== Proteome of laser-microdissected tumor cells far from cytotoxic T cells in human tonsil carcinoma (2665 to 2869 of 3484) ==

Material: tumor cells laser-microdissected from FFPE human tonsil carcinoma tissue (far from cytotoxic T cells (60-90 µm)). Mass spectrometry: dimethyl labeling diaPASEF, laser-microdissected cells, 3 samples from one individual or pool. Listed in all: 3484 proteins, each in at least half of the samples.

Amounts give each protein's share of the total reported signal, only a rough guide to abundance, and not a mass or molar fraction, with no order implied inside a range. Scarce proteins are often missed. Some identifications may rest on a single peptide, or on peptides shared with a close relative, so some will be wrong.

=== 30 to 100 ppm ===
gene,protein_id,description
ABCB8,Q9NUT2,Mitochondrial potassium channel ATP-binding subunit
ABLIM1,O14639,Actin-binding LIM protein 1
ACAA2,P42765,"3-ketoacyl-CoA thiolase, mitochondrial"
ACADSB,P45954,"Short/branched chain specific acyl-CoA dehydrogenase, mitochondrial"
ACE,P12821,Angiotensin-converting enzyme
ACSS1,Q9NUB1,"Acetyl-coenzyme A synthetase 2-like, mitochondrial"
ACTBL2,Q562R1,Beta-actin-like protein 2
ADI1,Q9BV57,Acireductone dioxygenase
AIDA,Q96BJ3,"Axin interactor, dorsalization-associated protein"
AKAP1,Q92667,"A-kinase anchor protein 1, mitochondrial"
AMPD3,Q01432,AMP deaminase 3
AP3M1,Q9Y2T2,AP-3 complex subunit mu-1
ARHGAP21,Q5T5U3,Rho GTPase-activating protein 21
ARMC6,Q6NXE6,Armadillo repeat-containing protein 6
ASCC3,Q8N3C0,Activating signal cointegrator 1 complex subunit 3
ASPN,Q9BXN1,Asporin
ATP6V0D1,P61421,V-type proton ATPase subunit d 1
BIRC6,Q9NR09,Dual E2 ubiquitin-conjugating enzyme/E3 ubiquitin-protein ligase BIRC6
CCDC6,Q16204,Coiled-coil domain-containing protein 6
CD59,P13987,CD59 glycoprotein
CDC16,Q13042,Cell division cycle protein 16 homolog
CDK5RAP1,Q96SZ6,Mitochondrial tRNA methylthiotransferase CDK5RAP1
CENPV,Q7Z7K6,Centromere protein V
CEP78,Q5JTW2,Centrosomal protein of 78 kDa
CFB,P00751,Complement factor B
CHEK1,O14757,Serine/threonine-protein kinase Chk1
CHMP7,Q8WUX9,Charged multivesicular body protein 7
CNP,P09543,"2',3'-cyclic-nucleotide 3'-phosphodiesterase"
COG5,Q9UP83,Conserved oligomeric Golgi complex subunit 5
CORO2A,Q92828,Coronin-2A
CUL3,Q13618,Cullin-3
CUX1,P39880,Homeobox protein cut-like 1
CWF19L1,Q69YN2,CWF19-like protein 1
CYP2W1,Q8TAV3,Cytochrome P450 2W1
CZIB,Q9NWV4,CXXC motif containing zinc binding protein
DBT,P11182,"Lipoamide acyltransferase component of branched-chain alpha-keto acid dehydrogenase complex, mitochondrial"
DCP2,Q8IU60,m7GpppN-mRNA hydrolase
DCTD,P32321,Deoxycytidylate deaminase
DDX55,Q8NHQ9,ATP-dependent RNA helicase DDX55
DHRS7,Q9Y394,Dehydrogenase/reductase SDR family member 7
DHX30,Q7L2E3,ATP-dependent RNA helicase DHX30
DIS3,Q9Y2L1,Exosome complex exonuclease RRP44
DNAJC3,Q13217,DnaJ homolog subfamily C member 3
DNMT1,P26358,DNA (cytosine-5)-methyltransferase 1
DUSP23,Q9BVJ7,Dual specificity protein phosphatase 23
DYNLL1,P63167,"Dynein light chain 1, cytoplasmic"
EHBP1L1,Q8N3D4,EH domain-binding protein 1-like protein 1
EHD2,Q9NZN4,EH domain-containing protein 2
EIF3D,O15371,Eukaryotic translation initiation factor 3 subunit D
ENDOD1,O94919,Endonuclease domain-containing 1 protein
EXOC6B,Q9Y2D4,Exocyst complex component 6B
EXOSC2,Q13868,Exosome complex component RRP4
FAH,P16930,Fumarylacetoacetase
FAM20B,O75063,Glycosaminoglycan xylosylkinase
FBLN2,P98095,Fibulin-2
FKBP3,Q00688,Peptidyl-prolyl cis-trans isomerase FKBP3
FKBP5,Q13451,Peptidyl-prolyl cis-trans isomerase FKBP5
FYCO1,Q9BQS8,FYVE and coiled-coil domain-containing protein 1
G3BP2,Q9UN86,Ras GTPase-activating protein-binding protein 2
GATD3,P0DPI2,"Glutamine amidotransferase-like class 1 domain-containing protein 3, mitochondrial"
GCA,P28676,Grancalcin
GGT5,P36269,Glutathione hydrolase 5 proenzyme
GINS4,Q9BRT9,DNA replication complex GINS protein SLD5
GLG1,Q92896,Golgi apparatus protein 1
GLYR1,Q49A26,Cytokine-like nuclear factor N-PAC
GOSR1,O95249,Golgi SNAP receptor complex member 1
GRK2,P25098,Beta-adrenergic receptor kinase 1
GSPT1,P15170,Eukaryotic peptide chain release factor GTP-binding subunit ERF3A
GTF2F2,P13984,General transcription factor IIF subunit 2
GTF3C5,Q9Y5Q8,General transcription factor 3C polypeptide 5
GYG1,P46976,Glycogenin-1
HBS1L,Q9Y450,HBS1-like protein
HIRIP3,Q9BW71,HIRA-interacting protein 3
HMGCS1,Q01581,"Hydroxymethylglutaryl-CoA synthase, cytoplasmic"
HNRNPH1,P31943,Heterogeneous nuclear ribonucleoprotein H
HTRA2,O43464,"Serine protease HTRA2, mitochondrial"
HVCN1,Q96D96,Voltage-gated hydrogen channel 1
ICAM1,P05362,Intercellular adhesion molecule 1
IFT25,Q9Y547,Intraflagellar transport protein 25 homolog
IGKV1-16,P04430,Immunoglobulin kappa variable 1-16
IGKV2D-24/IGKV2-24,A0A075B6R9,Probable non-functional immunoglobulin kappa variable 2D-24
IGLC7,A0M8Q6,Immunoglobulin lambda constant 7
IMP3,Q9NV31,U3 small nucleolar ribonucleoprotein protein IMP3
INTS5,Q6P9B9,Integrator complex subunit 5
ITIH4,Q14624,Inter-alpha-trypsin inhibitor heavy chain H4
KAT8,Q9H7Z6,Histone acetyltransferase KAT8
KCMF1,Q9P0J7,E3 ubiquitin-protein ligase KCMF1
KIF22,Q14807,Kinesin-like protein KIF22
KRTCAP2,Q8N6L1,Dolichyl-diphosphooligosaccharide--protein glycosyltransferase subunit KCP2
LARP1,Q6PKG0,La-related protein 1
LIMD1,Q9UGP4,LIM domain-containing protein 1
LPIN3,Q9BQK8,Phosphatidate phosphatase LPIN3
MCFD2,Q8NI22,Multiple coagulation factor deficiency protein 2
MED15,Q96RN5,Mediator of RNA polymerase II transcription subunit 15
METTL13,Q8N6R0,eEF1A lysine and N-terminal methyltransferase
METTL14,Q9HCE5,N(6)-adenosine-methyltransferase non-catalytic subunit METTL14
MICAL3,Q7RTP6,[F-actin]-monooxygenase MICAL3
MORC2,Q9Y6X9,ATPase MORC2
MRPL16,Q9NX20,Large ribosomal subunit protein uL16m
MRPL19,P49406,Large ribosomal subunit protein bL19m
MTFR1L,Q9H019,Mitochondrial fission regulator 1-like
MTIF2,P46199,"Translation initiation factor IF-2, mitochondrial"
MTIF3,Q9H2K0,"Translation initiation factor IF-3, mitochondrial"
MYH2,Q9UKX2,Myosin-2
MYO1C,O00159,Unconventional myosin-Ic
MYO1G,B0I1T2,Unconventional myosin-Ig
MYO5B,Q9ULV0,Unconventional myosin-Vb
NDUFAF2,Q8N183,NADH dehydrogenase [ubiquinone] 1 alpha subcomplex assembly factor 2
NHP2,Q9NX24,H/ACA ribonucleoprotein complex subunit 2
NMU,P48645,Neuromedin-U
NTHL1,P78549,Endonuclease III-like protein 1
NUCB1,Q02818,Nucleobindin-1
NUDT19,A8MXV4,Acyl-coenzyme A diphosphatase NUDT19
OPTN,Q96CV9,Optineurin
PAAF1,Q9BRP4,Proteasomal ATPase-associated factor 1
PBDC1,Q9BVG4,Protein PBDC1
PBX1,P40424,Pre-B-cell leukemia transcription factor 1
PCDH1,Q08174,Protocadherin-1
PHPT1,Q9NRX4,14 kDa phosphohistidine phosphatase
PLD3,Q8IV08,5'-3' exonuclease PLD3
PLEK2,Q9NYT0,Pleckstrin-2
PM20D2,Q8IYS1,Xaa-Arg dipeptidase
POGLUT3,Q7Z4H8,Protein O-glucosyltransferase 3
POLB,P06746,DNA polymerase beta
POLD3,Q15054,DNA polymerase delta subunit 3
POLE,Q07864,DNA polymerase epsilon catalytic subunit A
POLE4,Q9NR33,DNA polymerase epsilon subunit 4
POLR1A,O95602,DNA-directed RNA polymerase I subunit RPA1
PON1,P27169,Serum paraoxonase/arylesterase 1
PPP1R10,Q96QC0,Serine/threonine-protein phosphatase 1 regulatory subunit 10
PPP1R9B/PPP1R9A,Q96SB3,Neurabin-2
PPP2R5B,Q15173,Serine/threonine-protein phosphatase 2A 56 kDa regulatory subunit beta isoform
PPP2R5D,Q14738,Serine/threonine-protein phosphatase 2A 56 kDa regulatory subunit delta isoform
PPP3CB,P16298,Serine/threonine-protein phosphatase 2B catalytic subunit beta isoform
PRELP,P51888,Prolargin
PRKCI,P41743,Protein kinase C iota type
PRPF31,Q8WWY3,U4/U6 small nuclear ribonucleoprotein Prp31
PRPF38B,Q5VTL8,Pre-mRNA-splicing factor 38B
PRPF4,O43172,U4/U6 small nuclear ribonucleoprotein Prp4
PRRC2A,P48634,Protein PRRC2A
PSME4,Q14997,Proteasome activator complex subunit 4
PTDSS1,P48651,Phosphatidylserine synthase 1
PTGIS,Q16647,Prostacyclin synthase
PTPRC,P08575,Receptor-type tyrosine-protein phosphatase C
PTPRK,Q15262,Receptor-type tyrosine-protein phosphatase kappa
PXMP2,Q9NR77,Peroxisomal membrane protein 2
PYCR2,Q96C36,Pyrroline-5-carboxylate reductase 2
QNG1,Q5T6V5,Queuosine 5'-phosphate N-glycosylase/hydrolase
RANBP3,Q9H6Z4,Ran-binding protein 3
RBM3,P98179,RNA-binding protein 3
RBM34,P42696,RNA-binding protein 34
RBM47,A0AV96,RNA-binding protein 47
RBM7,Q9Y580,RNA-binding protein 7
RFX1,P22670,MHC class II regulatory factor RFX1
RHOT2,Q8IXI1,Mitochondrial Rho GTPase 2
RNASE2,P10153,Non-secretory ribonuclease
RPL36,Q9Y3U8,Large ribosomal subunit protein eL36
RPL37A,P61513,Large ribosomal subunit protein eL43
RPP40,O75818,Ribonuclease P protein subunit p40
RPS17,P08708,Small ribosomal subunit protein eS17
RPS27,P42677,Small ribosomal subunit protein eS27
RUNX3,Q13761,Runt-related transcription factor 3
S100A16,Q96FQ6,Protein S100-A16
SERPIND1,P05546,Heparin cofactor 2
SKIC2,Q15477,Superkiller complex protein 2
SKIC8,Q9GZS3,Superkiller complex protein 8
SLC1A3,P43003,Excitatory amino acid transporter 1
SLC25A40,Q8TBP6,Mitochondrial glutathione transporter SLC25A40
SMARCC1,Q92922,SWI/SNF complex subunit SMARCC1
SNRPD3,P62318,Small nuclear ribonucleoprotein Sm D3
SNX15,Q9NRS6,Sorting nexin-15
SPEN,Q96T58,Msx2-interacting protein
SRP54,P61011,Signal recognition particle subunit SRP54
STAMBP,O95630,STAM-binding protein
TAPBP,O15533,Tapasin
TARS2,Q9BW92,"Threonine--tRNA ligase, mitochondrial"
TCAF2,A6NFQ2,TRPM8 channel-associated factor 2
TCOF1,Q13428,Treacle protein
THBS2,P35442,Thrombospondin-2
TIA1,P31483,Cytotoxic granule associated RNA binding protein TIA1
TIAL1,Q01085,Nucleolysin TIAR
TIMELESS,Q9UNS1,Protein timeless homolog
TIPRL,O75663,TIP41-like protein
TMTC3,Q6ZXV5,Protein O-mannosyl-transferase TMTC3
TP53I3,Q53FA7,Quinone oxidoreductase PIG3
TRABD,Q9H4I3,TraB domain-containing protein
TRPM4,Q8TD43,Transient receptor potential cation channel subfamily M member 4
TUBB3,Q13509,Tubulin beta-3 chain
UBE2R2,Q712K3,Ubiquitin-conjugating enzyme E2 R2
UBE2S,Q16763,Ubiquitin-conjugating enzyme E2 S
UNC119B,A6NIH7,Protein unc-119 homolog B
USP24,Q9UPU5,Ubiquitin carboxyl-terminal hydrolase 24
USP8,P40818,Ubiquitin carboxyl-terminal hydrolase 8
USP9X,Q93008,Ubiquitin carboxyl-terminal hydrolase 9X
UTP20,O75691,Small subunit processome component 20 homolog
WASHC5,Q12768,WASH complex subunit 5
WBP11,Q9Y2W2,WW domain-binding protein 11
WDHD1,O75717,WD repeat and HMG-box DNA-binding protein 1
WNK1,Q9H4A3,Serine/threonine-protein kinase WNK1
WTAP,Q15007,Pre-mRNA-splicing regulator WTAP
XPO5,Q9HAV4,Exportin-5
ZBTB21,Q9ULJ3,Zinc finger and BTB domain-containing protein 21
ZC3H18,Q86VM9,Zinc finger CCCH domain-containing protein 18
ZNF385A,Q96PM9,Zinc finger protein 385A
ZWINT,O95229,Outer kinetochore KNL1 complex subunit ZWINT